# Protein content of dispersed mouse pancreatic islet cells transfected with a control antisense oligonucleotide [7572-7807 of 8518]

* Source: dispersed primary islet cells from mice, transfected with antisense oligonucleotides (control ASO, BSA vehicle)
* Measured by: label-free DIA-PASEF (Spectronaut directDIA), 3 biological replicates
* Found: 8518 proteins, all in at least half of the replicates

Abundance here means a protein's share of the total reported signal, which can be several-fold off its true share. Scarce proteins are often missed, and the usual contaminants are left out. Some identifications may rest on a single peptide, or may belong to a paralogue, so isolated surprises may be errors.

Usp12 (Ubiquitin carboxyl-terminal hydrolase 12): 5.8 ppm; Klk1 (Kallikrein-1): 5.8 ppm, found in 2 of 3; Hspb8 (Heat shock protein beta-8): 5.8 ppm; Bbx (HMG box transcription factor BBX): 5.8 ppm, found in 2 of 3; Unc13d (Protein unc-13 homolog D): 5.8 ppm, found in 2 of 3; Rax (Retina and anterior neural fold homeobox): 5.8 ppm; Nudt15 (Nucleotide triphosphate diphosphatase NUDT15): 5.8 ppm, found in 2 of 3; Rhobtb3 (Rho-related BTB domain-containing protein 3): 5.8 ppm; Ace (Angiotensin-converting enzyme): 5.8 ppm, found in 2 of 3; Col14a1 (Collagen alpha-1(XIV) chain): 5.8 ppm; Lipt1 (Lipoyl amidotransferase LIPT1, mitochondrial): 5.8 ppm; Sfn (14-3-3 protein sigma): 5.8 ppm; Lin54 (Protein lin-54 homolog): 5.8 ppm; Armcx6 (Protein ARMCX6): 5.8 ppm; Pnck (Calcium/calmodulin-dependent protein kinase type 1B): 5.8 ppm; Galr3 (Galanin receptor type 3): 5.8 ppm, found in 2 of 3; Mcrs1 (Microspherule protein 1): 5.8 ppm; Gon4l (GON-4-like protein): 5.8 ppm; Gpbp1 (Vasculin): 5.8 ppm; Stau2 (Double-stranded RNA-binding protein Staufen homolog 2): 5.7 ppm; Armcx4 (Armadillo repeat containing, X-linked 4): 5.7 ppm; Gm49601 (Septin): 5.7 ppm, found in 2 of 3; Slu7 (Pre-mRNA-splicing factor SLU7): 5.7 ppm; Filip1l (Filamin A-interacting protein 1-like): 5.7 ppm.
Ormdl3 (ORM1-like protein 3): 5.7 ppm; Retreg2 (Reticulophagy regulator 2): 5.7 ppm, found in 2 of 3; Bmp3 (Bone morphogenetic protein 3): 5.7 ppm; Lsm10 (U7 snRNA-associated Sm-like protein LSm10): 5.7 ppm; Ly6h (Lymphocyte antigen 6H): 5.7 ppm, found in 2 of 3; Bmp2k (BMP-2-inducible protein kinase): 5.7 ppm; Zzz3 (ZZ-type zinc finger-containing protein 3): 5.7 ppm; Dync2i1 (Cytoplasmic dynein 2 intermediate chain 1): 5.7 ppm, found in 2 of 3; B4galt6 (Beta-1,4-galactosyltransferase 6): 5.7 ppm, found in 2 of 3; Znf740 (Zinc finger protein 740): 5.7 ppm; Tcp11 (T-complex protein 11): 5.7 ppm; Pex11a (Peroxisomal membrane protein 11A): 5.7 ppm, found in 2 of 3; Leng9 (Leukocyte receptor cluster member 9): 5.7 ppm; Creb3l2 (Cyclic AMP-responsive element-binding protein 3-like protein 2): 5.7 ppm; Lrrc32 (Transforming growth factor beta activator LRRC32): 5.7 ppm, found in 2 of 3; Tmem276 (Transmembrane protein 276): 5.7 ppm; Azi2 (5-azacytidine-induced protein 2): 5.7 ppm; Lin9 (Protein lin-9 homolog): 5.7 ppm, found in 2 of 3; Churc1 (Protein Churchill): 5.7 ppm; Pik3cb (Phosphatidylinositol 4,5-bisphosphate 3-kinase catalytic subunit beta isoform): 5.7 ppm; Galr1 (Galanin receptor type 1): 5.7 ppm, found in 2 of 3; Ctdsp2 (Carboxy-terminal domain RNA polymerase II polypeptide A small phosphatase 2): 5.7 ppm, found in 2 of 3; Phka2 (Phosphorylase b kinase regulatory subunit alpha, liver isoform): 5.6 ppm; Gbp10 (Guanylate-binding protein 10): 5.6 ppm.
Samd1 (Sterile alpha motif domain-containing protein 1): 5.6 ppm; Hmgxb4 (HMG box domain containing 4): 5.6 ppm; Mgme1 (Mitochondrial genome maintenance exonuclease 1): 5.6 ppm; Cd276 (CD276 antigen): 5.6 ppm; Nfe2l1 (Endoplasmic reticulum membrane sensor NFE2L1): 5.6 ppm; Mgmt (Methylated-DNA--protein-cysteine methyltransferase): 5.6 ppm; Gimap4 (GTPase IMAP family member 4): 5.6 ppm, found in 2 of 3; Tdp2 (Tyrosyl-DNA phosphodiesterase 2): 5.6 ppm; Zfp64 (Zinc finger protein 64): 5.6 ppm; Pld4 (5'-3' exonuclease PLD4): 5.6 ppm; Tcf12 (Transcription factor 12): 5.6 ppm; Nxt1 (NTF2-related export protein 1): 5.6 ppm; Sirt6 (NAD-dependent protein deacylase sirtuin-6): 5.6 ppm; Gm11992 (Uncharacterized protein C7orf57 homolog): 5.6 ppm; TCAIM (T-cell activation inhibitor, mitochondrial): 5.6 ppm; Aqp4 (Aquaporin-4): 5.6 ppm; Ercc6 (DNA excision repair protein ERCC-6): 5.6 ppm; Bcor (BCL-6 corepressor): 5.6 ppm; Ap5s1 (Adaptor-related protein 5 complex, sigma 1 subunit): 5.6 ppm; Dolk (Dolichol kinase): 5.6 ppm; Ric1 (Guanine nucleotide exchange factor subunit RIC1): 5.6 ppm; Wasf1 (Actin-binding protein WASF1): 5.6 ppm; Retsat (All-trans-retinol 13,14-reductase): 5.6 ppm; Cerk (Ceramide kinase): 5.6 ppm.
Mocos (Molybdenum cofactor sulfurase): 5.6 ppm; Ap5m1 (AP-5 complex subunit mu-1): 5.6 ppm; Ninj1 (Ninjurin-1): 5.6 ppm, found in 2 of 3; Prex1 (Phosphatidylinositol 3,4,5-trisphosphate-dependent Rac exchanger 1 protein): 5.6 ppm; Gm28778 (N(6)-L-threonylcarbamoyladenine synthase): 5.6 ppm; Bach1 (Transcription regulator protein BACH1): 5.5 ppm; Axin1 (Axin-1): 5.5 ppm; Rfc1 (Replication factor C subunit 1): 5.5 ppm; Zmynd11 (Zinc finger MYND domain-containing protein 11): 5.5 ppm; Mapk8ip1 (C-Jun-amino-terminal kinase-interacting protein 1): 5.5 ppm; Mterf3 (Transcription termination factor 3, mitochondrial): 5.5 ppm; Tma16 (Translation machinery-associated protein 16): 5.5 ppm; Tubgcp5 (Gamma-tubulin complex component 5): 5.5 ppm; Ampd3 (AMP deaminase): 5.5 ppm; Cep78 (Centrosomal protein of 78 kDa): 5.5 ppm, found in 2 of 3; Sugct (Succinyl-CoA:glutarate CoA-transferase): 5.5 ppm; Ddx55 (ATP-dependent RNA helicase DDX55): 5.5 ppm; Mrc2 (C-type mannose receptor 2): 5.5 ppm; Ufsp1 (Ufm1-specific protease 1): 5.5 ppm; Snrnp35 (U11/U12 small nuclear ribonucleoprotein 35 kDa protein): 5.5 ppm; Znf462 (Zinc finger protein 462): 5.5 ppm, found in 2 of 3; Crlf3 (Cytokine receptor-like factor 3): 5.5 ppm; Cav2 (Caveolin-2): 5.5 ppm, found in 2 of 3; Gabbr2 (Gamma-aminobutyric acid type B receptor subunit 2): 5.5 ppm.
Nsd1 (Histone-lysine N-methyltransferase, H3 lysine-36 specific): 5.5 ppm; Lrp11 (Low-density lipoprotein receptor-related protein 11): 5.5 ppm; Morc3 (MORC family CW-type zinc finger protein 3): 5.5 ppm; Acvr2a (Activin receptor type-2A): 5.4 ppm; Lrrc24 (Leucine-rich repeat-containing protein 24): 5.4 ppm, found in 2 of 3; C1d (Nuclear nucleic acid-binding protein C1D): 5.4 ppm; Patl1 (Protein PAT1 homolog 1): 5.4 ppm; Akap1 (A-kinase anchor protein 1, mitochondrial): 5.4 ppm; Trerf1 (Transcriptional-regulating factor 1): 5.4 ppm; Rai1 (Retinoic acid-induced protein 1): 5.4 ppm; Map3k1 (Mitogen-activated protein kinase kinase kinase 1): 5.4 ppm; Asap2 (Arf-GAP with SH3 domain, ANK repeat and PH domain-containing protein 2): 5.4 ppm; Ubxn2a (UBX domain-containing protein 2A): 5.4 ppm; Cstpp1 (Centriolar satellite-associated tubulin polyglutamylase complex regulator 1): 5.4 ppm; Olfm1 (Noelin): 5.4 ppm; Aggf1 (Angiogenic factor with G patch and FHA domains 1): 5.4 ppm; Mid1 (E3 ubiquitin-protein ligase Midline-1): 5.4 ppm; Tcp11l2 (T-complex protein 11-like protein 2): 5.4 ppm; Ccp110 (Centriolar coiled-coil protein of 110 kDa): 5.3 ppm; Zfand3 (AN1-type zinc finger protein 3): 5.3 ppm; Brf1 (Transcription factor IIIB 90 kDa subunit): 5.3 ppm; Coprs (Coordinator of PRMT5 and differentiation stimulator): 5.3 ppm; Ccdc90b (Coiled-coil domain-containing protein 90B, mitochondrial): 5.3 ppm; Srfbp1 (Serum response factor-binding protein 1): 5.3 ppm.
Ube2b (Ubiquitin-conjugating enzyme E2 B): 5.3 ppm; Taf1 (Transcription initiation factor TFIID subunit 1): 5.3 ppm; Ino80e (INO80 complex subunit E): 5.3 ppm, found in 2 of 3; Junb (Transcription factor JunB): 5.3 ppm, found in 2 of 3; Cul9 (Cullin-9): 5.3 ppm; Kdm3a (Lysine-specific demethylase 3A): 5.3 ppm; Itprid2 (Protein ITPRID2): 5.3 ppm; Pfdn1 (Prefoldin subunit 1): 5.3 ppm, found in 2 of 3; Alb (Albumin): 5.3 ppm; Fhdc1 (FH2 domain-containing protein 1): 5.3 ppm; Ube2w (Ubiquitin-conjugating enzyme E2 W): 5.3 ppm; Cnot8 (CCR4-NOT transcription complex subunit 8): 5.3 ppm; Malt1 (Mucosa-associated lymphoid tissue lymphoma translocation protein 1 homolog): 5.3 ppm; Zc3h6 (Zinc finger CCCH domain-containing protein 6): 5.3 ppm, found in 2 of 3; Plpp1 (Phospholipid phosphatase 1): 5.3 ppm; Rpusd2 (Pseudouridylate synthase RPUSD2): 5.3 ppm; Mafk (Transcription factor MafK): 5.3 ppm; Sh3bgr (SH3 domain-binding glutamic acid-rich protein): 5.3 ppm; Nadk (NAD kinase): 5.3 ppm; Kctd10 (BTB/POZ domain-containing adapter for CUL3-mediated RhoA degradation protein 3): 5.3 ppm; Med6 (Mediator of RNA polymerase II transcription subunit 6): 5.3 ppm; Rassf8 (Ras association domain-containing protein 8): 5.3 ppm; Fbxw17 (F-box and WD-40 domain protein 17): 5.3 ppm; Higd1a (HIG1 domain family member 1A, mitochondrial): 5.2 ppm.
Mtg2 (Mitochondrial ribosome associated GTPase 2): 5.2 ppm; Paip2 (Polyadenylate-binding protein-interacting protein 2): 5.2 ppm; Ankrd46 (Ankyrin repeat domain-containing protein 46): 5.2 ppm; Tubb1 (Tubulin beta-1 chain): 5.2 ppm, found in 2 of 3; Tubgcp6 (Gamma-tubulin complex component 6): 5.2 ppm; Kcnab3 (Voltage-gated potassium channel subunit beta-3): 5.2 ppm; Ptgs1 (Prostaglandin G/H synthase 1): 5.2 ppm; Trmt2b (tRNA (uracil-5-)-methyltransferase homolog B): 5.2 ppm; Mideas (Mitotic deacetylase associated SANT domain protein): 5.2 ppm; Ptpn13 (Tyrosine-protein phosphatase non-receptor type 13): 5.2 ppm; A930007A09Rik (RIKEN cDNA A930007A09 gene): 5.2 ppm, found in 2 of 3; Rnft1 (E3 ubiquitin-protein ligase RNFT1): 5.2 ppm; Rdh12 (Retinol dehydrogenase 12): 5.2 ppm; Ttyh1 (Protein tweety homolog 1): 5.2 ppm, found in 2 of 3; Chmp4c (Charged multivesicular body protein 4c): 5.2 ppm; Otc (Ornithine transcarbamylase, mitochondrial): 5.2 ppm, found in 2 of 3; Lrif1 (Ligand-dependent nuclear receptor-interacting factor 1): 5.2 ppm; Gtf3a (Transcription factor IIIA): 5.2 ppm; Ophn1 (Oligophrenin-1): 5.2 ppm; Znf608 (Zinc finger protein 608): 5.2 ppm; Megf8 (Multiple epidermal growth factor-like domains protein 8): 5.2 ppm; Pde3a (cGMP-inhibited 3',5'-cyclic phosphodiesterase 3A): 5.2 ppm; Srebf2 (Sterol regulatory element-binding protein 2): 5.2 ppm; Ggnbp2 (Gametogenetin-binding protein 2): 5.1 ppm.
Gpx8 (Probable glutathione peroxidase 8): 5.1 ppm; Cfi (Complement factor I): 5.1 ppm; Mrpl53 (Large ribosomal subunit protein mL53): 5.1 ppm; Slc37a2 (Glucose-6-phosphate exchanger SLC37A2): 5.1 ppm, found in 2 of 3; Utp23 (rRNA-processing protein UTP23 homolog): 5.1 ppm; Leprot (Leptin receptor gene-related protein): 5.1 ppm; Mrpl35 (Large ribosomal subunit protein bL35m): 5.1 ppm, found in 2 of 3; Anks3 (Ankyrin repeat and SAM domain-containing protein 3): 5.1 ppm; Secisbp2 (Selenocysteine insertion sequence-binding protein 2): 5.1 ppm; Zcrb1 (Zinc finger CCHC-type and RNA-binding motif-containing protein 1): 5.1 ppm; Prss8 (Prostasin): 5.1 ppm; Rlim (E3 ubiquitin-protein ligase RLIM): 5.1 ppm; Rbpms (RNA-binding protein with multiple splicing): 5.1 ppm; Cabin1 (Calcineurin binding protein 1): 5.1 ppm; Cdyl2 (Chromodomain Y-like protein 2): 5.1 ppm, found in 2 of 3; Nudt6 (Nucleoside diphosphate-linked moiety X motif 6): 5.1 ppm; Sgf29 (SAGA-associated factor 29): 5.1 ppm; Cldn1 (Claudin-1): 5.1 ppm, found in 2 of 3; Adgre5 (Adhesion G protein-coupled receptor E5): 5.1 ppm, found in 2 of 3; Mcts2 (Malignant T-cell-amplified sequence 2): 5.1 ppm; Sf3b5 (Splicing factor 3B subunit 5): 5.1 ppm; Cacul1 (CDK2-associated and cullin domain-containing protein 1): 5.1 ppm; Ino80c (INO80 complex subunit C): 5.1 ppm; Q9D8L0 (Uncharacterized protein C11orf52 homolog): 5.1 ppm.
Slc17a5 (Sialin): 5.1 ppm; Mif4gd (MIF4G domain-containing protein): 5.1 ppm; Alkbh8 (tRNA (carboxymethyluridine(34)-5-O)-methyltransferase ALKBH8): 5.1 ppm; Secisbp2l (Selenocysteine insertion sequence-binding protein 2-like): 5 ppm; Zdhhc6 (Palmitoyltransferase ZDHHC6): 5 ppm; Pcnx3 (Pecanex-like protein 3): 5 ppm; Tbc1d30 (TBC1 domain family member 30): 5 ppm; Itpr2 (Inositol 1,4,5-trisphosphate-gated calcium channel ITPR2): 5 ppm; Mad2l1 (Mitotic spindle assembly checkpoint protein MAD2A): 5 ppm; Slc7a6 (Y+L amino acid transporter 2): 5 ppm; Paqr9 (Membrane progesterone receptor epsilon): 5 ppm; Col6a2 (Collagen alpha-2(VI) chain): 5 ppm; Cep76 (Centrosomal protein of 76 kDa): 5 ppm, found in 2 of 3; Ttyh3 (Protein tweety homolog 3): 5 ppm; Fam110b (Protein FAM110B): 5 ppm; N4bp2l1 (NEDD4-binding protein 2-like 1): 5 ppm; Stk10 (Serine/threonine-protein kinase 10): 5 ppm; Timm21 (Mitochondrial import inner membrane translocase subunit Tim21): 5 ppm; Tent4b (Terminal nucleotidyltransferase 4B): 5 ppm, found in 2 of 3; Syt4 (Synaptotagmin-4): 5 ppm; Ror1 (Inactive tyrosine-protein kinase transmembrane receptor ROR1): 5 ppm; Rbfa (Putative ribosome-binding factor A, mitochondrial): 5 ppm; Rnf181 (E3 ubiquitin-protein ligase RNF181): 5 ppm; Fbln5 (Fibulin-5): 5 ppm.
Slc29a3 (Equilibrative nucleoside transporter 3): 5 ppm; Gtpbp6 (Putative GTP-binding protein 6): 4.9 ppm; Slc9a9 (Sodium/hydrogen exchanger 9): 4.9 ppm; Sav1 (Protein salvador homolog 1): 4.9 ppm; Znf654 (Zinc finger protein 654): 4.9 ppm, found in 2 of 3; Trip10 (Cdc42-interacting protein 4): 4.9 ppm; Radil (Ras-associating and dilute domain-containing protein): 4.9 ppm, found in 2 of 3; Gatad1 (GATA zinc finger domain-containing protein 1): 4.9 ppm; Cavin3 (Caveolae-associated protein 3): 4.9 ppm; Upb1 (Beta-ureidopropionase): 4.9 ppm; Wdr25 (WD repeat-containing protein 25): 4.9 ppm, found in 2 of 3; Vcf1 (VCP nuclear cofactor family member 1): 4.9 ppm; Pygo2 (Pygopus 2): 4.9 ppm; Tmsb4x (Thymosin beta-4): 4.9 ppm; Mfsd6l (Major facilitator superfamily domain-containing protein 6-like): 4.9 ppm; Tada3 (Transcriptional adapter 3): 4.9 ppm; Rit2 (GTP-binding protein Rit2): 4.9 ppm, found in 2 of 3; Dvl1 (Segment polarity protein dishevelled homolog DVL-1): 4.9 ppm, found in 2 of 3; Slc45a4 (Solute carrier family 45 member 4): 4.9 ppm; Slc16a1 (Monocarboxylate transporter 1): 4.9 ppm.